# CE 22:6

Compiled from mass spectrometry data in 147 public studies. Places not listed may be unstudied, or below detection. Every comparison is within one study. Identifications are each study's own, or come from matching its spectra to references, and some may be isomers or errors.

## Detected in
  blood plasma (Homo sapiens)	26 studies
  blood plasma (Mus musculus)	12 studies
  liver (Mus musculus)	9 studies
  blood serum (Homo sapiens)	5 studies
  feces (Homo sapiens)	5 studies
  heart (Mus musculus)	5 studies
  bone marrow-derived macrophages (Mus musculus)	4 studies
  kidney (Mus musculus)	3 studies
  cerebral cortex (Mus musculus)	3 studies
  blood serum (Mus musculus)	3 studies
  blood plasma (Rattus norvegicus)	3 studies
  breast cancer cell lines (Homo sapiens)	2 studies
  kidney cancer cell lines (Homo sapiens)	2 studies
  liver cancer cell lines (Homo sapiens)	2 studies
  prostate cancer cell lines (Homo sapiens)	2 studies
  stomach cancer cell lines (Homo sapiens)	2 studies
  thyroid cancer cells (Homo sapiens)	2 studies
  urinary tract cancer cells (Homo sapiens)	2 studies
  HEK293 cells (Homo sapiens)	2 studies
  Huh-7 Lok cells (Homo sapiens)	2 studies
  subcutaneous adipose tissue (Homo sapiens)	2 studies
  liver (Homo sapiens)	2 studies
  MIA PaCa-2 cells (Homo sapiens)	2 studies
  Hep3B cells (Homo sapiens)	2 studies
  brain (Mus musculus)	2 studies
  feces (Mus musculus)	2 studies
  skeletal muscle (Mus musculus)	2 studies
  retina (Mus musculus)	2 studies
  sciatic nerve (Mus musculus)	2 studies
  cecal contents (Mus musculus)	2 studies
  hypothalamus (Mus musculus)	2 studies
  olfactory bulb (Mus musculus)	2 studies
  thalamus (Mus musculus)	2 studies
  liver tumor (Mus musculus)	2 studies
  lung airways (Mus musculus)	2 studies
  feces (microbial community with Homo sapiens)	2 studies
  eggs (Aedes albopictus)	1 study
  blood plasma (Bos taurus)	1 study
  follicular fluid (Bos taurus)	1 study
  blood serum (Bos taurus)	1 study
  duodenum (Canis lupus familiaris)	1 study
  ileum (Canis lupus familiaris)	1 study
  blood plasma (Canis lupus familiaris)	1 study
  17CM98 cells (Canis lupus familiaris)	1 study
  Abram cells (Canis lupus familiaris)	1 study
  Angus cells (Canis lupus familiaris)	1 study
  Bliley cells (Canis lupus familiaris)	1 study
  C2 cells (Canis lupus familiaris)	1 study
  CML10C2 cells (Canis lupus familiaris)	1 study
  CML6M cells (Canis lupus familiaris)	1 study
  CMT12 cells (Canis lupus familiaris)	1 study
  CMT27 cells (Canis lupus familiaris)	1 study
  CTAC cells (Canis lupus familiaris)	1 study
  Cindy-HSA cells (Canis lupus familiaris)	1 study
  D17 cells (Canis lupus familiaris)	1 study
  DH82 cells (Canis lupus familiaris)	1 study
  Den-HSA cells (Canis lupus familiaris)	1 study
  Gracie cells (Canis lupus familiaris)	1 study
  HMPOS cells (Canis lupus familiaris)	1 study
  Kinsey cells (Canis lupus familiaris)	1 study
  McKinley cells (Canis lupus familiaris)	1 study
  Moresco cells (Canis lupus familiaris)	1 study
  Nike cells (Canis lupus familiaris)	1 study
  OS24 cells (Canis lupus familiaris)	1 study
  OSA8 cells (Canis lupus familiaris)	1 study
  PARKS cells (Canis lupus familiaris)	1 study
  SB cells (Canis lupus familiaris)	1 study
  STSA-1 cells (Canis lupus familiaris)	1 study
  Tyler1 cells (Canis lupus familiaris)	1 study
  Yamane cells (Canis lupus familiaris)	1 study
  whole body (Haemonchus contortus)	1 study
  autonomic ganglia cancer cell lines (Homo sapiens)	1 study
  biliary tract cancer cell lines (Homo sapiens)	1 study
  bone cancer cell lines (Homo sapiens)	1 study
  central nervous system cancer cell lines (Homo sapiens)	1 study
  endometrium cancer cell lines (Homo sapiens)	1 study
  haematopoietic and lymphoid cancer cell lines (Homo sapiens)	1 study
  large intestine cancer cell lines (Homo sapiens)	1 study
  lung cancer cell lines (Homo sapiens)	1 study
  esophagus cancer cell lines (Homo sapiens)	1 study
  ovary cancer cell lines (Homo sapiens)	1 study
  pancreas cancer cell lines (Homo sapiens)	1 study
  pleura cancer cell lines (Homo sapiens)	1 study
  salivary gland cancer cell lines (Homo sapiens)	1 study
  skin cancer cell lines (Homo sapiens)	1 study
  soft tissue cancer cell lines (Homo sapiens)	1 study
  upper aerodigestive tract cancer cell lines (Homo sapiens)	1 study
  urine (Homo sapiens)	1 study
  Huh7 cells (Homo sapiens)	1 study
  GSC 8-11 cells (Homo sapiens)	1 study
  pancreatic cyst fluid (Homo sapiens)	1 study
  skeletal muscle (Homo sapiens)	1 study
  muscle (Homo sapiens)	1 study
  AML cell lines (Homo sapiens)	1 study
  B-cell ALL cell lines (Homo sapiens)	1 study
  Ewing sarcoma cell lines (Homo sapiens)	1 study
  T-cell lymphoma cell lines (Homo sapiens)	1 study
  bile duct cancer cell lines (Homo sapiens)	1 study
  chondrosarcoma cell lines (Homo sapiens)	1 study
  colorectal cancer cell lines (Homo sapiens)	1 study
  endometrial cancer cell lines (Homo sapiens)	1 study
  esophageal cancer cell lines (Homo sapiens)	1 study
  giant cell tumor cells (Homo sapiens)	1 study
  glioma cells (Homo sapiens)	1 study
  other leukemia cell lines (Homo sapiens)	1 study
  NSCLC cell lines (Homo sapiens)	1 study
  small cell lung cancer cells (Homo sapiens)	1 study
  Burkitt lymphoma cell lines (Homo sapiens)	1 study
  Hodgkin lymphoma cell lines (Homo sapiens)	1 study
  medulloblastoma cell lines (Homo sapiens)	1 study
  melanoma cell lines (Homo sapiens)	1 study
  mesothelioma cell lines (Homo sapiens)	1 study
  multiple myeloma cells (Homo sapiens)	1 study
  neuroblastoma cell lines (Homo sapiens)	1 study
  osteosarcoma cell lines (Homo sapiens)	1 study
  ovarian cancer cell lines (Homo sapiens)	1 study
  pancreatic cancer cell lines (Homo sapiens)	1 study
  soft tissue sarcoma cells (Homo sapiens)	1 study
  upper aerodigestive cancer cells (Homo sapiens)	1 study
  K562 cells (Homo sapiens)	1 study
  visceral adipose tissue (Homo sapiens)	1 study
  jejunum lumen (Homo sapiens)	1 study
  prostate (Homo sapiens)	1 study
  22Rv1 cells (Homo sapiens)	1 study
  adipose stem cells (Homo sapiens)	1 study
  stool (Homo sapiens)	1 study
  HEK293T cells (Homo sapiens)	1 study
  superior frontal grey matter (Homo sapiens)	1 study
  superior parietal grey matter (Homo sapiens)	1 study
  superior parietal white matter (Homo sapiens)	1 study
  thyroid (Homo sapiens)	1 study
  A375 cells (Homo sapiens)	1 study
  hippocampus (Homo sapiens)	1 study
  umbilical cord blood plasma (Homo sapiens)	1 study
  aortic valve (Homo sapiens)	1 study
  U2OS cells (Homo sapiens)	1 study
  MCF-7 cells (Homo sapiens)	1 study
  T-47D cells (Homo sapiens)	1 study
  A549 cells (Homo sapiens)	1 study
  PANC-1 cells (Homo sapiens)	1 study
  frontal cortex (Homo sapiens)	1 study
  blood (Homo sapiens)	1 study
  HT-1080 cells (Homo sapiens)	1 study
  microglia (Homo sapiens)	1 study
  juvenile whole animal (Metacarcinus magister)	1 study
  C2C12 cells (Mus musculus)	1 study
  adrenal gland (Mus musculus)	1 study
  eye (Mus musculus)	1 study
  small intestine (Mus musculus)	1 study
  testis (Mus musculus)	1 study
  dorsal root ganglion (Mus musculus)	1 study
  entorhinal cortex (Mus musculus)	1 study
  primary visual cortex (Mus musculus)	1 study
  cerebellum (Mus musculus)	1 study
  hippocampus (Mus musculus)	1 study
  medulla (Mus musculus)	1 study
  midbrain (Mus musculus)	1 study
  pons (Mus musculus)	1 study
  basal ganglia (Mus musculus)	1 study
  ear skin (Mus musculus)	1 study
  blood serum (Mus musculus with Toxoplasma gondii)	1 study
  lung (Mus musculus)	1 study
  lung (Mus musculus with Mycobacterium tuberculosis)	1 study
  bone marrow myeloid cells (Mus musculus)	1 study
  heart ventricle (Mus musculus)	1 study
  CD8+ T cells (Mus musculus)	1 study
  mPDAC1 cells (Mus musculus)	1 study
  pancreatic tumor cancer cells (Mus musculus)	1 study
  pancreatic cancer cells (Mus musculus)	1 study
  CD4+ T cells (Mus musculus)	1 study
  portal vein plasma (Mus musculus)	1 study
  microglia (Mus musculus)	1 study
  cortex (Mus musculus)	1 study
  white adipose tissue (Myotis lucifugus)	1 study
  supraspinatus muscle (Rattus norvegicus)	1 study
  distal colon (Rattus norvegicus)	1 study
  colon (Rattus norvegicus)	1 study
  intestinal neoplasm (Rattus norvegicus)	1 study
  blood serum (Rattus norvegicus)	1 study
  hippocampus (Rattus norvegicus)	1 study
  heart (Rattus norvegicus)	1 study
  kidney (Rattus norvegicus)	1 study
  lung (Rattus norvegicus)	1 study
  liver (Rattus norvegicus)	1 study
  fruit (Solanum lycopersicum)	1 study

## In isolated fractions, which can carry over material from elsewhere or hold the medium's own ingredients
  frontal cortex, extracellular vesicles (Homo sapiens)	2 studies
  corpus luteum, lipid droplets (Bos taurus)	1 study
  blood plasma, HDL (Homo sapiens)	1 study
  SH-SY5Y cells, endolysosomes (Homo sapiens)	1 study
  blood plasma, lipoprotein fractions (Mus musculus)	1 study
  kidney cortex, mitochondria (Rattus norvegicus)	1 study

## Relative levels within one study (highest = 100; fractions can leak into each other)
  Mus musculus: olfactory bulb 100, thalamus 73, cerebellum 68, hypothalamus 44, down to cerebral cortex 17

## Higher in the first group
  fibrotic vs mildly diseased section — tricuspid aortic valve tissue from female patients with fibro-calcific aortic valve disease — 4.9-fold (n=6)
  calcific vs mildly diseased section — tricuspid aortic valve tissue from female patients with fibro-calcific aortic valve disease — 4.1-fold (n=6)
  calcific vs mildly diseased section — tricuspid aortic valve tissue from male patients with fibro-calcific aortic valve disease — 1.7-fold (n=8)
  calcific vs mildly diseased section — bicuspid aortic valve tissue from female patients with fibro-calcific aortic valve disease — 4.4-fold (n=4)
  calcific vs mildly diseased section — bicuspid aortic valve tissue from male patients with fibro-calcific aortic valve disease — 4.4-fold (n=4)
  high-fat diet vs control diet, at 16 weeks — blood plasma of male C57BL/6 mice — 1.6-fold (n=10)
  swim training (4 weeks) vs non-swimming — blood plasma of adult male FVB/N mice — 1.9-fold (n=6)
  long-chain triglyceride ketogenic diet vs control diet — plasma of mice bearing WM3000 human melanoma xenografts — 1.6-fold (n=12)
  long-chain triglyceride ketogenic diet vs control diet — plasma of mice bearing WM3311 human melanoma xenografts — 2.3-fold (n=10)
  LCT-MCT ketogenic diet vs control diet — plasma of mice bearing WM3311 human melanoma xenografts — 1.8-fold (n=10)
  high-fat diet vs chow diet, both with plain water — serum of adult male C57BL/6 mice — 3.5-fold (n=11)
  fasted vs fed in TgL mice after tamoxifen — serum of adult mice — 2.3-fold (n=4)
  whole-body Gclc knockout vs wild type, both tamoxifen-treated — serum of adult mice — 2.6-fold (n=4)
  acetylated LDL preload vs untreated — bone marrow-derived macrophages from male C57BL/6J mice — 250-fold (n=4)
  TLR3 ligand (48 h) vs untreated — bone marrow-derived macrophages from male C57BL/6J mice — 19-fold (n=4)
  TLR4 ligand (48 h) vs untreated — bone marrow-derived macrophages from male C57BL/6J mice — 12-fold (n=4)
  TLR3 ligand (48 h) vs no ligand, both preloaded with acetylated LDL — bone marrow-derived macrophages from male C57BL/6J mice — 1.6-fold (n=4)
  TLR2 ligand (24 h) vs untreated — bone marrow-derived macrophages differentiated in culture from C57BL/6J mice — 1.6-fold (n=4)
  TLR3 ligand (24 h) vs untreated — bone marrow-derived macrophages differentiated in culture from C57BL/6J mice — 13-fold (n=4)
  TLR4 ligand (24 h) vs untreated — bone marrow-derived macrophages differentiated in culture from C57BL/6J mice — 4.8-fold (n=4)
  TLR7 ligand (24 h) vs untreated — bone marrow-derived macrophages differentiated in culture from C57BL/6J mice — 2.3-fold (n=4); this study has 4 more such comparisons
  TLR3 ligand (48 h) vs untreated, wild type — bone marrow-derived macrophages from C57BL/6J mice — 15-fold (n=3)
  TLR4 ligand (48 h) vs untreated, wild type — bone marrow-derived macrophages from C57BL/6J mice — 4.1-fold (n=4)
  TLR3 ligand (48 h) vs untreated, TRIF knockout — bone marrow-derived macrophages from C57BL/6J mice — 2-fold (n=4)
  TLR3 ligand (48 h) vs untreated — bone marrow-derived macrophages from C57BL/6J mice — 19-fold (n=4)
  TLR4 ligand (48 h) vs untreated — bone marrow-derived macrophages from C57BL/6J mice — 2.5-fold (n=4)
  TLR4 ligand (48 h) vs untreated, in MyD88 knockout — bone marrow-derived macrophages from C57BL/6J mice — 1.5-fold (n=4)
  interferon-gamma vs untreated — bone marrow-derived macrophages from C57BL/6J mice, wild-type — 2.2-fold (n=4)
  TLR3 ligand vs untreated — bone marrow-derived macrophages from C57BL/6J mice, wild-type — 9-fold (n=4)
  TLR4 ligand vs untreated — bone marrow-derived macrophages from C57BL/6J mice, wild-type — 1.9-fold (n=4)
  TLR4 ligand plus interferon-gamma vs untreated — bone marrow-derived macrophages from C57BL/6J mice, wild-type — 6.7-fold (n=4)
  TLR4 ligand plus interferon-gamma vs untreated, in IFNAR knockout cells — bone marrow-derived macrophages from C57BL/6J mice, IFNAR knockout — 3.3-fold (n=4)
  aged (112 weeks) vs young (8 weeks) — cerebral cortex of male C57BL/6J mice — 1.6-fold (n=5)
  PS19 tauopathy model vs wild type, both on corn oil — brain cortex of adult male mice — 3-fold (n=10)
  colorectal cancer vs healthy controls — human feces — 3.1-fold (n=30)
  infarct region 24 h after ischemia/reperfusion vs sham control — left ventricle heart tissue of mice — 9.6-fold (n=6)
  infarct region 3 days after ischemia/reperfusion vs sham control — left ventricle heart tissue of mice — 6.4-fold (n=6)
  infarct region 7 days after ischemia/reperfusion vs sham control — left ventricle heart tissue of mice — 2.9-fold (n=6)
  border region 24 h after ischemia/reperfusion vs sham control — left ventricle heart tissue of mice — 4.3-fold (n=6)
  border region 3 days after ischemia/reperfusion vs sham control — left ventricle heart tissue of mice — 7.9-fold (n=6)
  high fat diet vs control diet, both PBS injected — liver of adult male C57BL/6N mice — 3.2-fold (n=4)
  chronic 10% CCl4 vs olive oil control — liver of adult male mice — 1.8-fold (n=6)
  TgLC (tamoxifen-induced LIF) vs TgL control, both fasted — liver of TgL and TgLC transgenic mice injected with tamoxifen — 2.7-fold (n=8)
  tumor vs adjacent liver, high fat diet with diethylnitrosamine — hepatocellular carcinoma tumor tissue of adult male C57BL/6N mice vs liver of adult male C57BL/6N mice — 2.7-fold (n=4)
  12 weeks after Mycobacterium tuberculosis infection vs uninfected — lung of adult female BALB/c mice — 7.5-fold (n=5)
  house dust mite sensitization vs saline, filtered air — microdissected lung airways of adult male BALB/c mice — 2.4-fold (n=8)
  giredestrant plus palbociclib (7 days) vs DMSO — human MCF-7 breast cancer cells — 2.3-fold (n=4)
  high cholesterol/high fat diet vs normal diet, both wild type — thioglycollate-elicited peritoneal macrophages of male mice — 33-fold (n=9)
  high cholesterol/high fat diet vs normal diet, both Ldlr knockout — thioglycollate-elicited peritoneal macrophages of male mice — 3.8-fold (n=9)
  Ldlr knockout vs wild type, both on normal diet — thioglycollate-elicited peritoneal macrophages of male mice — 12-fold (n=9)
  prostate cancer vs adjacent benign tissue — prostate tissue from prostate cancer patients — 2-fold (n=48)
  FTD with GRN mutation vs controls — postmortem superior frontal white matter of human brain — 14-fold (n=6)
  giredestrant plus palbociclib (7 days) vs DMSO — human T-47D breast cancer cells — 1.6-fold (n=4)
  dimerizer (8 h) vs untreated — human U2OS osteosarcoma cells expressing Dmr-PERK — 2.1-fold (n=3)
  dimerizer (24 h) vs untreated — human U2OS osteosarcoma cells expressing Dmr-PERK — 3.1-fold (n=3)

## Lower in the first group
  db/db diabetic vs db/m control — blood plasma of mice — 2.1-fold (n=5)
  cirrhosis vs normal liver histology — blood plasma from adult patients undergoing surgery — 2.7-fold (n=20)
  tetracosactide (25 weeks) vs before treatment — blood plasma of fasted adult Beagle dogs in the tetracosactide study — 2.2-fold (n=6)
  trans vs cis unsaturated high-fat diet — blood plasma of Ldlr-/- mice fed a high-fat diet enriched in trans unsaturated fatty acids vs blood plasma of Ldlr-/- mice fed a high-fat diet enriched in cis unsaturated fatty acids — 2.3-fold (n=10)
  alkylglycerol diet vs standard chow, in non-transgenic mice — blood plasma of 26-week-old female mice — 2-fold (n=11)
  streptozotocin-induced diabetes (16 weeks) vs non-diabetic vehicle — blood plasma of adult male FVB/NJ mice — 2.5-fold (n=6)
  diabetic kidney disease vs healthy control — blood plasma of adult human donors — 1.6-fold (n=15)
  TLR4 ligand vs untreated, in IFNAR knockout cells — bone marrow-derived macrophages from C57BL/6J mice, IFNAR knockout — 2.6-fold (n=4)
  LPS plus IFNγ vs untreated — bone marrow-derived macrophages from mice — 4-fold (n=4)
  high-fat diet (placebo water) vs chow diet — cecal contents of 129S6/SvEvTac mice — 5.3-fold (n=4)
  high-fat diet vs control diet, at 16 weeks — dorsal root ganglia of male C57BL/6 mice — 2.3-fold (n=10)
  vegan diet vs omnivore diet — stool of healthy adult volunteers — 23-fold (n=8)
  swim training (4 weeks) vs non-swimming — hearts (ventricles) of adult male FVB/N mice — 1.6-fold (n=6)
  8 weeks of endurance training vs sedentary control — heart of adult female F344 rats — 1.7-fold (n=5)
  8 weeks of endurance training vs sedentary control — heart of adult male F344 rats — 1.7-fold (n=5)
  border region 3 h after ischemia/reperfusion vs sham control — left ventricle heart tissue of mice — 3-fold (n=6)
  high fat diet vs control diet, in CHCHD10 S55L heterozygous mice — heart of 75-day-old mice — 1.8-fold (n=8)
  oleic acid (24 h) vs basal medium, in wild-type PNPLA3 cells — human Hep3B cells expressing wild-type PNPLA3 — 5.1-fold (n=12)
  1000 nM methotrexate (24 h) vs vehicle — human K562 cells — 1.9-fold (n=10)
  Fads2 knockout vs wild type — liver of 8-10 week old male C57BL/6J mice — 1.6-fold (n=3)
  hepatocyte-specific Fitm2 knockout vs floxed control — liver of chow-fed mice — 3.6-fold (n=5)
  lipid-depleted vs lipid-replete serum, in RPMI — KrasG12D; Trp53-null mouse pancreatic ductal adenocarcinoma cells (mPDAC1) cultured in RPMI-1640 — 23-fold (n=3)
  lipid-depleted vs lipid-replete serum, in TIFM — KrasG12D; Trp53-null mouse pancreatic ductal adenocarcinoma cells (mPDAC1) cultured in TIFM — 2.3-fold (n=3)
  lipid-depleted vs lipid-replete serum, in TIFM + arginine — KrasG12D; Trp53-null mouse pancreatic ductal adenocarcinoma cells (mPDAC1) cultured in TIFM supplemented with 1.149 mM arginine — 2.2-fold (n=3)
  3 days after induction of differentiation vs preadipocytes — primary human subcutaneous white preadipocytes expanded in culture and differentiated into adipocytes — 6.1-fold (n=3)
  obese vs lean, subcutaneous depot — subcutaneous white adipose tissue pools from humans — 5-fold (n=3)
  giredestrant (1 nM, 7 days) vs DMSO — human T-47D breast cancer cells — 2.2-fold (n=4)
  obese vs lean, visceral depot — visceral white adipose tissue pools from humans — 4.9-fold (n=3)

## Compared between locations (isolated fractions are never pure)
  cerebellum vs cerebral cortex — brain regions of 92-week-old wild-type C57BL/6N mice — 3.1-fold higher (n=16)
  infarct vs remote region 3 days after ischemia/reperfusion — left ventricle heart tissue of mice — 3-fold higher (n=6)
  infarct vs remote region 7 days after ischemia/reperfusion — left ventricle heart tissue of mice — 2.9-fold higher (n=6)
  olfactory bulb vs cerebral cortex — brain regions of 92-week-old wild-type C57BL/6N mice — 5.9-fold higher (n=15)